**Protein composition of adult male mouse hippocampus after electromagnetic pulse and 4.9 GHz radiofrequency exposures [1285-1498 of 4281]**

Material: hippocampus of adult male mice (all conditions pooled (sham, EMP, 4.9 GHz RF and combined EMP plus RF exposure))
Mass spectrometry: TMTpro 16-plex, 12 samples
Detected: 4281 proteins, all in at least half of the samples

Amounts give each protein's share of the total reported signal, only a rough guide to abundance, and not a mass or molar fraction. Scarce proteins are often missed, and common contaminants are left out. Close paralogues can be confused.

| Rank | Gene | Protein id | Protein name | Share (%) |
| --- | --- | --- | --- | --- |
| 1285 | Anxa7 | Q07076 | Annexin A7 | 0.017 |
| 1286 | Lnpk | Q7TQ95 | Endoplasmic reticulum junction formation protein lunapark | 0.017 |
| 1287 | Negr1 | Q80Z24 | Neuronal growth regulator 1 | 0.017 |
| 1288 | Septin8 | Q8CHH9 | Septin-8 | 0.017 |
| 1289 | Gsr | P47791 | Glutathione reductase, mitochondrial | 0.017 |
| 1290 | FAM120A | Q6A0A9 | Constitutive coactivator of PPAR-gamma-like protein 1 | 0.017 |
| 1291 | Adam23 | Q9R1V7 | Disintegrin and metalloproteinase domain-containing protein 23 | 0.017 |
| 1292 | Ide | Q9JHR7 | Insulin-degrading enzyme | 0.017 |
| 1293 | Mark1 | Q8VHJ5 | Serine/threonine-protein kinase MARK1 | 0.017 |
| 1294 | Camsap2 | Q8C1B1 | Calmodulin-regulated spectrin-associated protein 2 | 0.017 |
| 1295 | Cmpk2 | Q3U5Q7 | UMP-CMP kinase 2, mitochondrial | 0.017 |
| 1296 | Hnrnph2 | P70333 | Heterogeneous nuclear ribonucleoprotein H2 | 0.017 |
| 1297 | Adss2 | P46664 | Adenylosuccinate synthetase isozyme 2 | 0.017 |
| 1298 | Sh3bgrl3 | Q91VW3 | SH3 domain-binding glutamic acid-rich-like protein 3 | 0.017 |
| 1299 | Nadk2 | Q8C5H8 | NAD kinase 2, mitochondrial | 0.017 |
| 1300 | Calcoco1 | Q8CGU1 | Calcium-binding and coiled-coil domain-containing protein 1 | 0.017 |
| 1301 | Rpl12 | P35979 | Large ribosomal subunit protein uL11 | 0.017 |
| 1302 | Rps15a | P62245 | Small ribosomal subunit protein uS8 | 0.017 |
| 1303 | Diaph2 | O70566 | Protein diaphanous homolog 2 | 0.017 |
| 1304 | Shisa7 | Q8C3Q5 | Protein shisa-7 | 0.017 |
| 1305 | Wdr47 | Q8CGF6 | WD repeat-containing protein 47 | 0.017 |
| 1306 | Usp47 | Q8BY87 | Ubiquitin carboxyl-terminal hydrolase 47 | 0.017 |
| 1307 | Rplp0 | P14869 | Large ribosomal subunit protein uL10 | 0.017 |
| 1308 | Sumo3 | Q9Z172 | Small ubiquitin-related modifier 3 | 0.017 |
| 1309 | Mt-Cyb | P00158 | Cytochrome b | 0.017 |
| 1310 | Chl1 | P70232 | Neural cell adhesion molecule L1-like protein | 0.017 |
| 1311 | Lactb | Q9EP89 | Serine beta-lactamase-like protein LACTB, mitochondrial | 0.017 |
| 1312 | Larp1 | Q6ZQ58 | La-related protein 1 | 0.017 |
| 1313 | Wdr37 | Q8CBE3 | WD repeat-containing protein 37 | 0.017 |
| 1314 | Rogdi | Q3TDK6 | Protein rogdi homolog | 0.017 |
| 1315 | Gmpr | Q9DCZ1 | GMP reductase 1 | 0.017 |
| 1316 | Nt5c | Q9JM14 | 5'(3')-deoxyribonucleotidase, cytosolic type | 0.017 |
| 1317 | Rabep1 | O35551 | Rab GTPase-binding effector protein 1 | 0.017 |
| 1318 | Gpc4 | P51655 | Glypican-4 | 0.017 |
| 1319 | Spag9 | Q58A65 | C-Jun-amino-terminal kinase-interacting protein 4 | 0.017 |
| 1320 | Src | P05480 | Proto-oncogene tyrosine-protein kinase Src | 0.016 |
| 1321 | Atp1b3 | P97370 | Sodium/potassium-transporting ATPase subunit beta-3 | 0.016 |
| 1322 | Hsd17b10 | O08756 | 3-hydroxyacyl-CoA dehydrogenase type-2 | 0.016 |
| 1323 | Aldh3a2 | P47740 | Aldehyde dehydrogenase family 3 member A2 | 0.016 |
| 1324 | Slc6a17 | Q8BJI1 | Sodium-dependent neutral amino acid transporter SLC6A17 | 0.016 |
| 1325 | Ak5 | Q920P5 | Adenylate kinase isoenzyme 5 | 0.016 |
| 1326 | Mtch1 | Q791T5 | Mitochondrial carrier homolog 1 | 0.016 |
| 1327 | Plxnb1 | Q8CJH3 | Plexin-B1 | 0.016 |
| 1328 | Nmral1 | Q8K2T1 | NmrA-like family domain-containing protein 1 | 0.016 |
| 1329 | Psmd4 | O35226 | 26S proteasome non-ATPase regulatory subunit 4 | 0.016 |
| 1330 | Tmem65 | Q4VAE3 | Transmembrane protein 65 | 0.016 |
| 1331 | Katnb1 | Q8BG40 | Katanin p80 WD40 repeat-containing subunit B1 | 0.016 |
| 1332 | Eif2s3x | Q9Z0N1 | Eukaryotic translation initiation factor 2 subunit 3, X-linked | 0.016 |
| 1333 | Blvra | Q9CY64 | Biliverdin reductase A | 0.016 |
| 1334 | Rps8 | P62242 | Small ribosomal subunit protein eS8 | 0.016 |
| 1335 | Nme2 | Q01768 | Nucleoside diphosphate kinase B | 0.016 |
| 1336 | Naxd | Q9CZ42 | ATP-dependent (S)-NAD(P)H-hydrate dehydratase | 0.016 |
| 1337 | Hmgcl | P38060 | Hydroxymethylglutaryl-CoA lyase, mitochondrial | 0.016 |
| 1338 | Kcna1 | P16388 | Potassium voltage-gated channel subfamily A member 1 | 0.016 |
| 1339 | Pgls | Q9CQ60 | 6-phosphogluconolactonase | 0.016 |
| 1340 | Pak3 | Q61036 | Serine/threonine-protein kinase PAK 3 | 0.016 |
| 1341 | Cnn3 | Q9DAW9 | Calponin-3 | 0.016 |
| 1342 | Rpl32 | P62911 | Large ribosomal subunit protein eL32 | 0.016 |
| 1343 | Cfl2 | P45591 | Cofilin-2 | 0.016 |
| 1344 | Eps15 | P42567 | Epidermal growth factor receptor substrate 15 | 0.016 |
| 1345 | Hmgb1 | P63158 | High mobility group protein B1 | 0.016 |
| 1346 | Dusp3 | Q9D7X3 | Dual specificity protein phosphatase 3 | 0.016 |
| 1347 | Mrps22 | Q9CXW2 | Small ribosomal subunit protein mS22 | 0.016 |
| 1348 | Arhgap21 | Q6DFV3 | Rho GTPase-activating protein 21 | 0.016 |
| 1349 | Marcks | P26645 | Myristoylated alanine-rich C-kinase substrate | 0.016 |
| 1350 | Padi2 | Q08642 | Protein-arginine deiminase type-2 | 0.016 |
| 1351 | Gdap1l1 | Q8VE33 | Ganglioside-induced differentiation-associated protein 1-like 1 | 0.016 |
| 1352 | Pfdn5 | Q9WU28 | Prefoldin subunit 5 | 0.016 |
| 1353 | Wdfy3 | Q6VNB8 | WD repeat and FYVE domain-containing protein 3 | 0.016 |
| 1354 | Homer2 | Q9QWW1 | Homer protein homolog 2 | 0.016 |
| 1355 | Cpne4 | Q8BLR2 | Copine-4 | 0.016 |
| 1356 | Adgrb3 | Q80ZF8 | Adhesion G protein-coupled receptor B3 | 0.016 |
| 1357 | Kit | P05532 | Mast/stem cell growth factor receptor Kit | 0.016 |
| 1358 | Cops3 | O88543 | COP9 signalosome complex subunit 3 | 0.016 |
| 1359 | Mtch2 | Q791V5 | Mitochondrial carrier homolog 2 | 0.016 |
| 1360 | Hebp1 | Q9R257 | Heme-binding protein 1 | 0.016 |
| 1361 | Bclaf1 | Q8K019 | Bcl-2-associated transcription factor 1 | 0.016 |
| 1362 | Kgd4 | Q9CQX8 | Alpha-ketoglutarate dehydrogenase component 4 | 0.016 |
| 1363 | Mpp3 | O88910 | MAGUK p55 subfamily member 3 | 0.016 |
| 1364 | Ppp3cb | P48453 | Serine/threonine-protein phosphatase 2B catalytic subunit beta isoform | 0.016 |
| 1365 | Hepacam | Q640R3 | Hepatic and glial cell adhesion molecule | 0.016 |
| 1366 | Tprg1l | Q9DBS2 | Tumor protein p63-regulated gene 1-like protein | 0.016 |
| 1367 | Ptbp2 | Q91Z31 | Polypyrimidine tract-binding protein 2 | 0.016 |
| 1368 | Dclk2 | Q6PGN3 | Serine/threonine-protein kinase DCLK2 | 0.016 |
| 1369 | Agpat3 | Q9D517 | 1-acyl-sn-glycerol-3-phosphate acyltransferase gamma | 0.016 |
| 1370 | Cep170 | Q6A065 | Centrosomal protein of 170 kDa | 0.016 |
| 1371 | Mtatp8 | P03930 | ATP synthase F(0) complex subunit 8 | 0.016 |
| 1372 | Rps10 | P63325 | Small ribosomal subunit protein eS10 | 0.016 |
| 1373 | Sec23a | Q01405 | Protein transport protein Sec23A | 0.016 |
| 1374 | Rpn2 | Q9DBG6 | Dolichyl-diphosphooligosaccharide--protein glycosyltransferase subunit 2 | 0.016 |
| 1375 | Exoc2 | Q9D4H1 | Exocyst complex component 2 | 0.015 |
| 1376 | Slit2 | Q9R1B9 | Slit homolog 2 protein | 0.015 |
| 1377 | Rpl3 | P27659 | Large ribosomal subunit protein uL3 | 0.015 |
| 1378 | Ckap4 | Q8BMK4 | Cytoskeleton-associated protein 4 | 0.015 |
| 1379 | Adcy9 | P51830 | Adenylate cyclase type 9 | 0.015 |
| 1380 | Prrt2 | E9PUL5 | Proline-rich transmembrane protein 2 | 0.015 |
| 1381 | Tbc1d24 | Q3UUG6 | TBC1 domain family member 24 | 0.015 |
| 1382 | Akr7a2 | Q8CG76 | Aflatoxin B1 aldehyde reductase member 2 | 0.015 |
| 1383 | Sf3b3 | Q921M3 | Splicing factor 3B subunit 3 | 0.015 |
| 1384 | Vps45 | P97390 | Vacuolar protein sorting-associated protein 45 | 0.015 |
| 1385 | Septin2 | P42208 | Septin-2 | 0.015 |
| 1386 | Smc3 | Q9CW03 | Structural maintenance of chromosomes protein 3 | 0.015 |
| 1387 | Eci1 | P42125 | Enoyl-CoA delta isomerase 1, mitochondrial | 0.015 |
| 1388 | Uchl3 | Q9JKB1 | Ubiquitin carboxyl-terminal hydrolase isozyme L3 | 0.015 |
| 1389 | Iars1 | Q8BU30 | Isoleucine--tRNA ligase, cytoplasmic | 0.015 |
| 1390 | Tanc2 | A2A690 | Protein TANC2 | 0.015 |
| 1391 | Pspc1 | Q8R326 | Paraspeckle component 1 | 0.015 |
| 1392 | Lingo1 | Q9D1T0 | Leucine-rich repeat and immunoglobulin-like domain-containing nogo receptor-interacting protein 1 | 0.015 |
| 1393 | Fabp7 | P51880 | Fatty acid-binding protein, brain | 0.015 |
| 1394 | Rangap1 | P46061 | Ran GTPase-activating protein 1 | 0.015 |
| 1395 | Ndufab1 | Q9CR21 | Acyl carrier protein, mitochondrial | 0.015 |
| 1396 | Rps12 | P63323 | Small ribosomal subunit protein eS12 | 0.015 |
| 1397 | Dnajc11 | Q5U458 | DnaJ homolog subfamily C member 11 | 0.015 |
| 1398 | Tagln | P37804 | Transgelin | 0.015 |
| 1399 | Tecr | Q9CY27 | Very-long-chain enoyl-CoA reductase | 0.015 |
| 1400 | Pcsk1n | Q9QXV0 | ProSAAS | 0.015 |
| 1401 | Clybl | Q8R4N0 | Citramalyl-CoA lyase, mitochondrial | 0.015 |
| 1402 | Macrod1 | Q922B1 | ADP-ribose glycohydrolase MACROD1 | 0.015 |
| 1403 | Atad1 | Q9D5T0 | Outer mitochondrial transmembrane helix translocase | 0.015 |
| 1404 | Hdhd2 | Q3UGR5 | Haloacid dehalogenase-like hydrolase domain-containing protein 2 | 0.015 |
| 1405 | Snrpd2 | P62317 | Small nuclear ribonucleoprotein Sm D2 | 0.015 |
| 1406 | Dagla | Q6WQJ1 | Diacylglycerol lipase-alpha | 0.015 |
| 1407 | Ddt | O35215 | D-dopachrome decarboxylase | 0.015 |
| 1408 | Eftud2 | O08810 | 116 kDa U5 small nuclear ribonucleoprotein component | 0.015 |
| 1409 | Syt2 | P46097 | Synaptotagmin-2 | 0.015 |
| 1410 | Sh3glb1 | Q9JK48 | Endophilin-B1 | 0.015 |
| 1411 | Psmb2 | Q9R1P3 | Proteasome subunit beta type-2 | 0.015 |
| 1412 | Atxn2l | Q7TQH0 | Ataxin-2-like protein | 0.015 |
| 1413 | Tenm4 | Q3UHK6 | Teneurin-4 | 0.015 |
| 1414 | Srsf7 | Q8BL97 | Serine/arginine-rich splicing factor 7 | 0.015 |
| 1415 | Dgkz | Q80UP3 | Diacylglycerol kinase zeta | 0.015 |
| 1416 | Cadm2 | Q8BLQ9 | Cell adhesion molecule 2 | 0.015 |
| 1417 | Grm7 | Q68ED2 | Metabotropic glutamate receptor 7 | 0.015 |
| 1418 | Dynlrb1 | P62627 | Dynein light chain roadblock-type 1 | 0.015 |
| 1419 | Pgd | Q9DCD0 | 6-phosphogluconate dehydrogenase, decarboxylating | 0.015 |
| 1420 | Nudt11 | P0C028 | Diphosphoinositol polyphosphate phosphohydrolase 3-beta | 0.015 |
| 1421 | Crat | P47934 | Carnitine O-acetyltransferase | 0.015 |
| 1422 | Akt3 | Q9WUA6 | RAC-gamma serine/threonine-protein kinase | 0.015 |
| 1423 | Gnl1 | P36916 | Guanine nucleotide-binding protein-like 1 | 0.015 |
| 1424 | Acot13 | Q9CQR4 | Acyl-coenzyme A thioesterase 13 | 0.015 |
| 1425 | Rpl11 | Q9CXW4 | Large ribosomal subunit protein uL5 | 0.015 |
| 1426 | Hook3 | Q8BUK6 | Protein Hook homolog 3 | 0.015 |
| 1427 | Coro2a | Q8C0P5 | Coronin-2A | 0.015 |
| 1428 | Fmnl2 | A2APV2 | Formin-like protein 2 | 0.015 |
| 1429 | Mical3 | Q8CJ19 | [F-actin]-monooxygenase MICAL3 | 0.015 |
| 1430 | Ngef | Q8CHT1 | Ephexin-1 | 0.015 |
| 1431 | Vgf | Q0VGU4 | Neurosecretory protein VGF | 0.015 |
| 1432 | Reep2 | Q8VCD6 | Receptor expression-enhancing protein 2 | 0.015 |
| 1433 | Sf3a1 | Q8K4Z5 | Splicing factor 3A subunit 1 | 0.015 |
| 1434 | Tecpr1 | Q80VP0 | Tectonin beta-propeller repeat-containing protein 1 | 0.015 |
| 1435 | Ptk2 | P34152 | Focal adhesion kinase 1 | 0.015 |
| 1436 | Adk | P55264 | Adenosine kinase | 0.015 |
| 1437 | Fdps | Q920E5 | Farnesyl pyrophosphate synthase | 0.015 |
| 1438 | Syt3 | O35681 | Synaptotagmin-3 | 0.015 |
| 1439 | Smpd3 | Q9JJY3 | Sphingomyelin phosphodiesterase 3 | 0.014 |
| 1440 | Wnk2 | Q3UH66 | Serine/threonine-protein kinase WNK2 | 0.014 |
| 1441 | Psmd11 | Q8BG32 | 26S proteasome non-ATPase regulatory subunit 11 | 0.014 |
| 1442 | Elavl1 | P70372 | ELAV-like protein 1 | 0.014 |
| 1443 | Psmb7 | P70195 | Proteasome subunit beta type-7 | 0.014 |
| 1444 | Ppp1r21 | Q3TDD9 | Protein phosphatase 1 regulatory subunit 21 | 0.014 |
| 1445 | Copg1 | Q9QZE5 | Coatomer subunit gamma-1 | 0.014 |
| 1446 | Faah | O08914 | Fatty-acid amide hydrolase 1 | 0.014 |
| 1447 | Thumpd1 | Q99J36 | THUMP domain-containing protein 1 | 0.014 |
| 1448 | Psph | Q99LS3 | Phosphoserine phosphatase | 0.014 |
| 1449 | Hcfc1 | Q61191 | Host cell factor 1 | 0.014 |
| 1450 | Pfas | Q5SUR0 | Phosphoribosylformylglycinamidine synthase | 0.014 |
| 1451 | Grk2 | Q99MK8 | Beta-adrenergic receptor kinase 1 | 0.014 |
| 1452 | Prune1 | Q8BIW1 | Exopolyphosphatase PRUNE1 | 0.014 |
| 1453 | Psmb6 | Q60692 | Proteasome subunit beta type-6 | 0.014 |
| 1454 | Rabl6 | Q5U3K5 | Rab-like protein 6 | 0.014 |
| 1455 | Phactr1 | Q2M3X8 | Phosphatase and actin regulator 1 | 0.014 |
| 1456 | Nwd2 | Q6P5U7 | NACHT and WD repeat domain-containing protein 2 | 0.014 |
| 1457 | Sfxn3 | Q91V61 | Sideroflexin-3 | 0.014 |
| 1458 | Timm50 | Q9D880 | Mitochondrial import inner membrane translocase subunit TIM50 | 0.014 |
| 1459 | Hpcal1 | P62748 | Hippocalcin-like protein 1 | 0.014 |
| 1460 | Rpl13a | P19253 | Large ribosomal subunit protein uL13 | 0.014 |
| 1461 | Sorbs1 | Q62417 | Sorbin and SH3 domain-containing protein 1 | 0.014 |
| 1462 | Rpl10 | Q6ZWV3 | Large ribosomal subunit protein uL16 | 0.014 |
| 1463 | Bcas3 | Q8CCN5 | BCAS3 microtubule associated cell migration factor | 0.014 |
| 1464 | Eif5 | P59325 | Eukaryotic translation initiation factor 5 | 0.014 |
| 1465 | Cntnap2 | Q9CPW0 | Contactin-associated protein-like 2 | 0.014 |
| 1466 | Plch2 | A2AP18 | 1-phosphatidylinositol 4,5-bisphosphate phosphodiesterase eta-2 | 0.014 |
| 1467 | Hnrnpa0 | Q9CX86 | Heterogeneous nuclear ribonucleoprotein A0 | 0.014 |
| 1468 | Tbc1d10b | Q8BHL3 | TBC1 domain family member 10B | 0.014 |
| 1469 | Plcl2 | Q8K394 | Inactive phospholipase C-like protein 2 | 0.014 |
| 1470 | Adgrl3 | Q80TS3 | Adhesion G protein-coupled receptor L3 | 0.014 |
| 1471 | Cadm4 | Q8R464 | Cell adhesion molecule 4 | 0.014 |
| 1472 | Api5 | O35841 | Apoptosis inhibitor 5 | 0.014 |
| 1473 | Rps25 | P62852 | Small ribosomal subunit protein eS25 | 0.014 |
| 1474 | Impact | O55091 | Protein IMPACT | 0.014 |
| 1475 | Top2b | Q64511 | DNA topoisomerase 2-beta | 0.014 |
| 1476 | Mapk8ip3 | Q9ESN9 | C-Jun-amino-terminal kinase-interacting protein 3 | 0.014 |
| 1477 | Ranbp2 | Q9ERU9 | E3 SUMO-protein ligase RanBP2 | 0.014 |
| 1478 | Rps6 | P62754 | Small ribosomal subunit protein eS6 | 0.014 |
| 1479 | Ube2v1 | Q9CZY3 | Ubiquitin-conjugating enzyme E2 variant 1 | 0.014 |
| 1480 | Caprin1 | Q60865 | Caprin-1 | 0.014 |
| 1481 | Map7d1 | A2AJI0 | MAP7 domain-containing protein 1 | 0.014 |
| 1482 | Glrx | Q9QUH0 | Glutaredoxin-1 | 0.014 |
| 1483 | Pafah1b2 | Q61206 | Platelet-activating factor acetylhydrolase IB subunit alpha2 | 0.014 |
| 1484 | Vps11 | Q91W86 | Vacuolar protein sorting-associated protein 11 homolog | 0.014 |
| 1485 | Adgrb1 | Q3UHD1 | Adhesion G protein-coupled receptor B1 | 0.014 |
| 1486 | Tnpo1 | Q8BFY9 | Transportin-1 | 0.014 |
| 1487 | Ablim1 | Q8K4G5 | Actin-binding LIM protein 1 | 0.014 |
| 1488 | Acad8 | Q9D7B6 | Isobutyryl-CoA dehydrogenase, mitochondrial | 0.014 |
| 1489 | Ptpre | P49446 | Receptor-type tyrosine-protein phosphatase epsilon | 0.014 |
| 1490 | Fbxo41 | Q6NS60 | F-box only protein 41 | 0.014 |
| 1491 | Csnk2a2 | O54833 | Casein kinase II subunit alpha' | 0.014 |
| 1492 | Gstm7 | Q80W21 | Glutathione S-transferase Mu 7 | 0.014 |
| 1493 | Anxa3 | O35639 | Annexin A3 | 0.014 |
| 1494 | Nck2 | O55033 | Cytoplasmic protein NCK2 | 0.014 |
| 1495 | Slc25a46 | Q9CQS4 | Mitochondrial outer membrane protein SLC25A46 | 0.014 |
| 1496 | Pdcd5 | P56812 | Programmed cell death protein 5 | 0.014 |
| 1497 | Psmc4 | P54775 | 26S proteasome regulatory subunit 6B | 0.014 |
| 1498 | Tfrc | Q62351 | Transferrin receptor protein 1 | 0.014 |